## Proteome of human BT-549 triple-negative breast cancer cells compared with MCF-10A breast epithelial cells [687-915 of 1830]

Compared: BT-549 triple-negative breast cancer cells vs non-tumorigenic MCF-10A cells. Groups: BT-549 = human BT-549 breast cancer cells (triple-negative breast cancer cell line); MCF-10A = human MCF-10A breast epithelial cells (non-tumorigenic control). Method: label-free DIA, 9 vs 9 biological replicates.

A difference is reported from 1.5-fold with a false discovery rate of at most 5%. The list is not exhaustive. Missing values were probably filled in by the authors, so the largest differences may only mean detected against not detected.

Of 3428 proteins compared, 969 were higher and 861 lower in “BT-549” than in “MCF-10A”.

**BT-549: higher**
Gene	Description	Fold
IQGAP2	Ras GTPase-activating-like protein IQGAP2	4.1-fold
PVR	Poliovirus receptor	4-fold
MXRA7	Matrix-remodeling-associated protein 7	4-fold
APP	Amyloid-beta precursor protein	4-fold
FAM114A1	Protein NOXP20	4-fold
TRIOBP	TRIO and F-actin-binding protein	4-fold
C17orf75	Protein Njmu-R1	4-fold
GPX8	Probable glutathione peroxidase 8	4-fold
GET4	Golgi to ER traffic protein 4 homolog	4-fold
SMARCC1	SWI/SNF complex subunit SMARCC1	4-fold
THOC2	THO complex subunit 2	3.9-fold
CAT	Catalase	3.9-fold
GYG1	Glycogenin-1	3.9-fold
GOLGA7	Golgin subfamily A member 7	3.9-fold
P3H4	Endoplasmic reticulum protein SC65	3.9-fold
OPTN	Optineurin	3.9-fold
ZNF326	DBIRD complex subunit ZNF326	3.8-fold
WTAP	Pre-mRNA-splicing regulator WTAP	3.8-fold
CHMP5	Charged multivesicular body protein 5	3.8-fold
KIFBP	KIF-binding protein	3.8-fold
TBCB	Tubulin-folding cofactor B	3.8-fold
POGLUT3	Protein O-glucosyltransferase 3	3.8-fold
MYO9B	Unconventional myosin-IXb	3.7-fold
IPO11	Importin-11	3.7-fold
BRD4	Bromodomain-containing protein 4	3.7-fold
CDK7	Cyclin-dependent kinase 7	3.7-fold
RRBP1	Ribosome-binding protein 1	3.7-fold
PLSCR1	Phospholipid scramblase 1	3.7-fold
KEAP1	Kelch-like ECH-associated protein 1	3.7-fold
NCAM2	Neural cell adhesion molecule 2	3.7-fold
ENO2	Gamma-enolase	3.7-fold
CORO1A	Coronin-1A	3.7-fold
NCDN	Neurochondrin	3.7-fold
NEU1	Sialidase-1	3.7-fold
BAG2	BAG family molecular chaperone regulator 2	3.6-fold
ARFIP2	Arfaptin-2	3.6-fold
XPO5	Exportin-5	3.6-fold
PEX14	Peroxisomal membrane protein PEX14	3.6-fold
PPP1R18	Phostensin	3.6-fold
RABGAP1	Rab GTPase-activating protein 1	3.6-fold
FKBP8	Peptidyl-prolyl cis-trans isomerase FKBP8	3.6-fold
LRP10	Low-density lipoprotein receptor-related protein 10	3.6-fold
TWF2	Twinfilin-2	3.5-fold
STX8	Syntaxin-8	3.5-fold
CCNB1	G2/mitotic-specific cyclin-B1	3.5-fold
RHEB	GTP-binding protein Rheb	3.5-fold
ARHGEF10	Rho guanine nucleotide exchange factor 10	3.5-fold
DHX29	ATP-dependent RNA helicase DHX29	3.5-fold
COL4A2	Collagen alpha-2(IV) chain	3.5-fold
HRH1	Histamine H1 receptor	3.5-fold
SOAT1	Sterol O-acyltransferase 1	3.5-fold
POLR1G	DNA-directed RNA polymerase I subunit RPA34	3.5-fold
TCEAL4	Transcription elongation factor A protein-like 4	3.4-fold
TMUB1	Transmembrane and ubiquitin-like domain-containing protein 1	3.4-fold
MAP7D1	MAP7 domain-containing protein 1	3.4-fold
UCHL1	Ubiquitin carboxyl-terminal hydrolase isozyme L1	3.4-fold
PXDN	Peroxidasin homolog	3.4-fold
TCEAL3	Transcription elongation factor A protein-like 3	3.4-fold
DIP2B	Disco-interacting protein 2 homolog B	3.4-fold
WDHD1	WD repeat and HMG-box DNA-binding protein 1	3.4-fold
MYOF	Myoferlin	3.4-fold
PLS1	Plastin-1	3.4-fold
PPP6R1	Serine/threonine-protein phosphatase 6 regulatory subunit 1	3.4-fold
EPS8	Epidermal growth factor receptor kinase substrate 8	3.4-fold
PEPD	Xaa-Pro dipeptidase	3.4-fold
LAMB1	Laminin subunit beta-1	3.4-fold
MAPRE1	Microtubule-associated protein RP/EB family member 1	3.3-fold
DPYSL2	Dihydropyrimidinase-related protein 2	3.3-fold
MPG	DNA-3-methyladenine glycosylase	3.3-fold
SORBS3	Vinexin	3.3-fold
CNTNAP1	Contactin-associated protein 1	3.3-fold
EMD	Emerin	3.3-fold
CD81	CD81 antigen	3.3-fold
SNX9	Sorting nexin-9	3.3-fold
PGM2L1	Glucose 1,6-bisphosphate synthase	3.3-fold
UBL7	Ubiquitin-like protein 7	3.2-fold
GOLGA5	Golgin subfamily A member 5	3.2-fold
TMSB4X	Thymosin beta-4	3.2-fold
NAPA	Alpha-soluble NSF attachment protein	3.2-fold
TNPO3	Transportin-3	3.2-fold
TIMM8A	Mitochondrial import inner membrane translocase subunit Tim8 A	3.2-fold
EHBP1L1	EH domain-binding protein 1-like protein 1	3.2-fold
POFUT1	GDP-fucose protein O-fucosyltransferase 1	3.2-fold
CENPB	Major centromere autoantigen B	3.2-fold
PRPS1	Ribose-phosphate pyrophosphokinase 1	3.2-fold
GOLPH3	Golgi phosphoprotein 3	3.2-fold
KDM3B	Lysine-specific demethylase 3B	3.1-fold
PYCR1	Pyrroline-5-carboxylate reductase 1, mitochondrial	3.1-fold
IGFBP7	Insulin-like growth factor-binding protein 7	3.1-fold
DPCD	Protein DPCD	3.1-fold
DVL2	Segment polarity protein dishevelled homolog DVL-2	3.1-fold
RBPJ	Recombining binding protein suppressor of hairless	3.1-fold
HAT1	Histone acetyltransferase type B catalytic subunit	3.1-fold
UBL4A	Ubiquitin-like protein 4A	3.1-fold
P3H2	Prolyl 3-hydroxylase 2	3.1-fold
ENY2	Transcription and mRNA export factor ENY2	3.1-fold
ARFGEF2	Brefeldin A-inhibited guanine nucleotide-exchange protein 2	3.1-fold
TACC1	Transforming acidic coiled-coil-containing protein 1	3.1-fold
PTK7	Inactive tyrosine-protein kinase 7	3.1-fold
PALM2AKAP2	PALM2-AKAP2 fusion protein	3.1-fold
SQSTM1	Sequestosome-1	3.1-fold
NAGK	N-acetyl-D-glucosamine kinase	3-fold
TMF1	TATA element modulatory factor	3-fold
P4HA2	Prolyl 4-hydroxylase subunit alpha-2	3-fold
TMEM30A	Cell cycle control protein 50A	3-fold
PELO	Protein pelota homolog	3-fold
UBE2L6	Ubiquitin/ISG15-conjugating enzyme E2 L6	3-fold
PHC2	Polyhomeotic-like protein 2	3-fold
STAT3	Signal transducer and activator of transcription 3	3-fold
NLN	Neurolysin, mitochondrial	3-fold
THOC1	THO complex subunit 1	3-fold
TUT7	Terminal uridylyltransferase 7	2.9-fold
CALD1	Caldesmon	2.9-fold
LRRFIP2	Leucine-rich repeat flightless-interacting protein 2	2.9-fold
ATG7	Ubiquitin-like modifier-activating enzyme ATG7	2.9-fold

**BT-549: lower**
Gene name	Protein	Fold
NDUFA10	NADH dehydrogenase [ubiquinone] 1 alpha subcomplex subunit 10, mitochondrial	3.1-fold
ATP5F1A	ATP synthase F(1) complex subunit alpha, mitochondrial	3.1-fold
GSTP1	Glutathione S-transferase P	3.1-fold
ETFB	Electron transfer flavoprotein subunit beta	3.1-fold
NDUFA13	NADH dehydrogenase [ubiquinone] 1 alpha subcomplex subunit 13	3.1-fold
DARS2	Aspartate--tRNA ligase, mitochondrial	3.1-fold
DHRS7B	Dehydrogenase/reductase SDR family member 7B	3.1-fold
CSRP1	Cysteine and glycine-rich protein 1	3-fold
HSPE1	10 kDa heat shock protein, mitochondrial	3-fold
UGP2	UTP--glucose-1-phosphate uridylyltransferase	3-fold
NDUFC2	NADH dehydrogenase [ubiquinone] 1 subunit C2	3-fold
DLG1	Disks large homolog 1	3-fold
MRPS23	Small ribosomal subunit protein mS23	3-fold
ATP5MG	ATP synthase F(0) complex subunit g, mitochondrial	3-fold
TSPO	Translocator protein	3-fold
PNPT1	Polyribonucleotide nucleotidyltransferase 1, mitochondrial	3-fold
MTX1	Metaxin-1	3-fold
OGDH	2-oxoglutarate dehydrogenase complex component E1	3-fold
SORD	Sorbitol dehydrogenase	3-fold
MRPS21	Small ribosomal subunit protein bS21m	3-fold
DLST	Dihydrolipoyllysine-residue succinyltransferase component of 2-oxoglutarate dehydrogenase complex, mitochondrial	3-fold
NDUFA2	NADH dehydrogenase [ubiquinone] 1 alpha subcomplex subunit 2	3-fold
MRPL1	Large ribosomal subunit protein uL1m	3-fold
STOM	Stomatin	2.9-fold
VDAC1	Non-selective voltage-gated ion channel VDAC1	2.9-fold
HEXB	Beta-hexosaminidase subunit beta	2.9-fold
MRPL43	Large ribosomal subunit protein mL43	2.9-fold
OCIAD1	OCIA domain-containing protein 1	2.9-fold
CLPX	ATP-dependent clpX-like chaperone, mitochondrial	2.9-fold
PJA2	E3 ubiquitin-protein ligase Praja-2	2.9-fold
MRPS18B	Small ribosomal subunit protein mS40	2.9-fold
UQCRC2	Cytochrome b-c1 complex subunit 2, mitochondrial	2.9-fold
XAB2	Pre-mRNA-splicing factor SYF1	2.9-fold
PCYT2	Ethanolamine-phosphate cytidylyltransferase	2.9-fold
MED1	Mediator of RNA polymerase II transcription subunit 1	2.9-fold
RETREG3	Reticulophagy regulator 3	2.8-fold
ARHGEF1	Rho guanine nucleotide exchange factor 1	2.8-fold
REEP5	Receptor expression-enhancing protein 5	2.8-fold
PYGB	Glycogen phosphorylase, brain form	2.8-fold
TJP2	Tight junction protein 2	2.8-fold
MRPL45	Large ribosomal subunit protein mL45	2.8-fold
ACO2	Aconitate hydratase, mitochondrial	2.8-fold
NDUFB3	NADH dehydrogenase [ubiquinone] 1 beta subcomplex subunit 3	2.8-fold
GPATCH8	G patch domain-containing protein 8	2.8-fold
ATP5IF1	ATPase inhibitor, mitochondrial	2.8-fold
MVD	Diphosphomevalonate decarboxylase	2.8-fold
MRPL24	Large ribosomal subunit protein uL24m	2.8-fold
ERLIN2	Erlin-2	2.8-fold
SELENBP1	Methanethiol oxidase	2.8-fold
PYM1	Partner of Y14 and mago	2.8-fold
HDHD5	Haloacid dehalogenase-like hydrolase domain-containing 5	2.8-fold
MRPL58	Large ribosomal subunit protein mL62	2.8-fold
SPTAN1	Spectrin alpha chain, non-erythrocytic 1	2.8-fold
GADD45GIP1	Large ribosomal subunit protein mL64	2.8-fold
AAMP	Angio-associated migratory cell protein	2.8-fold
MAP2K1	Dual specificity mitogen-activated protein kinase kinase 1	2.8-fold
DUT	Deoxyuridine 5'-triphosphate nucleotidohydrolase, mitochondrial	2.8-fold
MCMBP	Mini-chromosome maintenance complex-binding protein	2.8-fold
TIMMDC1	Complex I assembly factor TIMMDC1, mitochondrial	2.8-fold
DNASE2	Deoxyribonuclease-2-alpha	2.8-fold
SLC25A3	Solute carrier family 25 member 3	2.8-fold
TLE3	Transducin-like enhancer protein 3	2.8-fold
MRPS22	Small ribosomal subunit protein mS22	2.7-fold
DAP3	Small ribosomal subunit protein mS29	2.7-fold
HK1	Hexokinase-1	2.7-fold
HAGH	Hydroxyacylglutathione hydrolase, mitochondrial	2.7-fold
SIPA1	Signal-induced proliferation-associated protein 1	2.7-fold
CD46	Membrane cofactor protein	2.7-fold
NDUFB10	NADH dehydrogenase [ubiquinone] 1 beta subcomplex subunit 10	2.7-fold
ITGA3	Integrin alpha-3	2.7-fold
ELMOD2	ELMO domain-containing protein 2	2.7-fold
PCYOX1	Prenylcysteine oxidase 1	2.7-fold
PPA2	Inorganic pyrophosphatase 2, mitochondrial	2.7-fold
UQCRC1	Cytochrome b-c1 complex subunit 1, mitochondrial	2.7-fold
HIBADH	3-hydroxyisobutyrate dehydrogenase, mitochondrial	2.7-fold
NDUFS1	NADH-ubiquinone oxidoreductase 75 kDa subunit, mitochondrial	2.7-fold
MRPS34	Small ribosomal subunit protein mS34	2.7-fold
MCFD2	Multiple coagulation factor deficiency protein 2	2.7-fold
MRPL41	Large ribosomal subunit protein mL41	2.7-fold
NDUFS3	NADH dehydrogenase [ubiquinone] iron-sulfur protein 3, mitochondrial	2.7-fold
PTPN14	Tyrosine-protein phosphatase non-receptor type 14	2.7-fold
ATP5PD	ATP synthase peripheral stalk subunit d, mitochondrial	2.6-fold
STIM1	Stromal interaction molecule 1	2.6-fold
UQCR10	Cytochrome b-c1 complex subunit 9	2.6-fold
SPRYD4	SPRY domain-containing protein 4	2.6-fold
FLNB	Filamin-B	2.6-fold
MIA2	Melanoma inhibitory activity protein 2	2.6-fold
MRPS35	Small ribosomal subunit protein mS35	2.6-fold
NDUFB1	NADH dehydrogenase [ubiquinone] 1 beta subcomplex subunit 1	2.6-fold
NDUFA5	NADH dehydrogenase [ubiquinone] 1 alpha subcomplex subunit 5	2.6-fold
TJP1	Tight junction protein 1	2.6-fold
WDR26	WD repeat-containing protein 26	2.6-fold
ATP5MF	ATP synthase F(0) complex subunit f, mitochondrial	2.6-fold
NDUFB8	NADH dehydrogenase [ubiquinone] 1 beta subcomplex subunit 8, mitochondrial	2.6-fold
TACO1	Translational activator of cytochrome c oxidase 1	2.6-fold
IMP3	U3 small nucleolar ribonucleoprotein protein IMP3	2.6-fold
RCN2	Reticulocalbin-2	2.6-fold
FN3KRP	Ketosamine-3-kinase	2.6-fold
ATP5PF	ATP synthase peripheral stalk subunit F6, mitochondrial	2.6-fold
MRPS5	Small ribosomal subunit protein uS5m	2.6-fold
AHNAK	Neuroblast differentiation-associated protein AHNAK	2.6-fold
PRDX3	Thioredoxin-dependent peroxide reductase, mitochondrial	2.6-fold
EXD2	Exonuclease 3'-5' domain-containing protein 2	2.6-fold
BAIAP2L1	BAR/IMD domain-containing adapter protein 2-like 1	2.6-fold
PDHA1	Pyruvate dehydrogenase E1 component subunit alpha, somatic form, mitochondrial	2.6-fold
MTHFD2	Bifunctional methylenetetrahydrofolate dehydrogenase/cyclohydrolase, mitochondrial	2.6-fold
XPNPEP1	Xaa-Pro aminopeptidase 1	2.6-fold
EARS2	Nondiscriminating glutamyl-tRNA synthetase EARS2, mitochondrial	2.6-fold
MRPL39	Large ribosomal subunit protein mL39	2.6-fold
APRT	Adenine phosphoribosyltransferase	2.6-fold
NDUFV1	NADH dehydrogenase [ubiquinone] flavoprotein 1, mitochondrial	2.5-fold
FCF1	rRNA-processing protein FCF1 homolog	2.5-fold
STEAP3	Metalloreductase STEAP3	2.5-fold
CMAS	N-acylneuraminate cytidylyltransferase	2.5-fold